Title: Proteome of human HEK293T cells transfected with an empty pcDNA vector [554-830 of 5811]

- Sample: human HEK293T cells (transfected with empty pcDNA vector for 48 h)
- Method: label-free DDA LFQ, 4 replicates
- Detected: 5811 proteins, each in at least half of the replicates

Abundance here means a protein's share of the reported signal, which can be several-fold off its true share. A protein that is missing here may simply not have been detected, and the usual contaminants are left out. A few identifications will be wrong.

Symbol,Abundance (ppm)
CCDC47,380
SNRPA1,380
PRPF6,380
RPL28,380
RPL35A,380
RPL34,380
CLPP,380
TBL3,380
UQCRFS1/UQCRFS1P1,380
PSMC2,380
LTA4H,380
SLC25A13,370
FKBP10,370
ANXA5,370
G3BP2,370
MCCC2,370
EDC4,370
APMAP,370
YLPM1,370
RPS15,370
PPA2,370
RAD50,370
EIF4H,370
AKAP12,360
NUP50,360
MANF,360
AIMP1,360
EIF5B,360
CNPY2,360
DNAJB11,360
DDX27,360
CTNND1,360
COPB1,360
EIF6,360
CTNNB1,360
IDH2,360
NIFK,360
PRRC2C,360
QARS1,360
NUP214,360
CDH2,360
CAD,360
MRTO4,350
SEC63,350
COPB2,350
CPOX,350
CHTOP,350
SLIRP,350
RNPS1,350
CAPZB,350
API5,350
NDUFV1,350
RPLP1,350
RBM8A,350
RPL36,350
UPF1,350
DLST,350
EIF2S1,350
RPS21,350
MAPRE1,350
PSMA1,340
NUP133,340
AKR1B1,340
RCC2,340
SCP2,340
LMAN1,340
SNRNP40,340
EIF3G,340
TP53,340
CCAR1,340
POLDIP3,340
DIS3,330
BTF3,330
NPEPPS,330
DNAJA2,330
SRP72,330
TMX1,330
ME2,330
GCN1,330
VAPB,330
ALDH7A1,330
MARCKSL1,330
TRA2B,330
ARCN1,330
PSMA7,330
ZC3H14,330
ABCE1,330
SUCLG2,330
EIF2S2,330
EIF3L,330
BOP1,330
AFDN,330
PSMA6,320
EIF3E,320
DDX46,320
RPA1,320
KIF5B,320
HNRNPH2,320
SNW1,320
GARS1,320
PSMC6,320
PYCR2,320
SRRM1,320
NEFL,320
DAZAP1,320
PABPN1,320
PMPCB,320
ARHGDIA,320
HSDL2,320
BAZ1A,320
HDHD5,310
NACA,310
CNP,310
RAE1,310
MIA3,310
PSAT1,310
YWHAG,310
ARF1/ARF3,310
ALDH9A1,310
ZNF638,310
VARS1,310
ABCF2,310
UTP14A,310
H1-10,310
EIF3F,310
CORO1C,310
HACD3,310
ACTR3,310
PSMA5,310
ERP44,310
TOMM22,310
RRP12,300
HDGFL2,300
RPL18A,300
PRPF40A,300
PRMT1,300
NAA15,300
STT3A,300
USO1,300
NSDHL,300
YWHAH,300
SAMM50,300
CLPB,300
IGF2R,300
PYCR1,300
MRPS22,300
SMC2,300
SMC4,300
SEPTIN2,300
RTN4,300
AHSA1,300
CLPX,300
NDUFA9,290
CYC1,290
SRSF6,290
DIDO1,290
SOD2,290
SUCLG1,290
RCN2,290
CDC37,290
ZRANB2,290
CCDC86,290
PSMD11,290
ELAC2,290
DNMT1,290
HMGB3,290
CSNK2A1/CSNK2A3,290
EIF4B,290
CYB5B,290
PTCD3,290
BUB3,290
TECR,290
DDX6,290
TCERG1,290
SPEN,290
DDX54,290
PHF6,290
ERO1A,290
H1-4,290
SMU1,290
RPS28,290
WDR36,290
CAPZA1,290
MTHFD2,290
MTA2,290
SET,280
FAM136A,280
NXF1,280
GNB1,280
ABCF1,280
PSMC3,280
EXOSC10,280
HSPA4L,280
ACAA2,280
PFAS,280
NSUN2,280
USP7,280
OPA1,280
ZC3H11A,280
ANP32A,280
SSR4,280
CSTB,280
SUPT5H,280
ECI2,280
EMC1,280
HCCS,280
GMPS,280
PSMD3,280
PSMC1,280
RBM28,270
RPS27,270
SCFD1,270
EIF4G2,270
COX6B1,270
WDR12,270
HSD17B12,270
DDX47,270
TIMM13,270
EPHX1,270
PSMC5,270
SLC25A6,270
TJP1,270
UBE2L3/UBE2L5,270
UGGT1,270
ZC3HAV1,270
ECH1,270
PSMB1,270
ACTN1,270
DAP3,270
AFG3L2,270
CA2,270
PRKAR2A,270
ACTR2,270
WDR75,270
NOP14,270
OLA1,270
EPB41L3,270
YBX3,270
RRP1,270
DSP,270
UTP18,270
STAU1,260
EWSR1,260
RPL29,260
PPM1G,260
ERLIN2,260
ATP6V1A,260
CBX5,260
HMGA1,260
PSMC4,260
SRSF2,260
PELP1,260
SARS1,260
SUPT6H,260
FKBP3,260
ECI1,260
FARSB,260
TIMM50,260
PTPN1,260
DDX23,260
CDC42,260
POLR2A,260
NPC2,260
UTP20,260
RDX,260
RNH1,260
NUTF2,260
RPS10,260
IK,250
MRPL11,250
PC,250
POLR1A,250
JUP,250
TNPO1,250
TST,250
MAT2A,250
HEXB,250